# sihF (Integration host factor) in Streptomyces coelicolor

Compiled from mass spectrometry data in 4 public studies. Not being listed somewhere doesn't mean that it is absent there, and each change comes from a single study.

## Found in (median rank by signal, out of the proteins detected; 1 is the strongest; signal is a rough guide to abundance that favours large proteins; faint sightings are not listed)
* cultured cells	rank 64 of 2000 (3 studies, 32 to 500)

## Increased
* 41 h vs 29 h after inoculation (after vs before phosphate depletion) [mycelium of Streptomyces coelicolor M145 from batch fermentations]: 33× (n=3)

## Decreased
* wblC deletion vs wild type, both treated with tetracycline [70S ribosome fractions from Streptomyces coelicolor A3(2) wblC deletion mutant cells vs 70S ribosome fractions from wild-type Streptomyces coelicolor A3(2) cells]: 3.6× (n=4)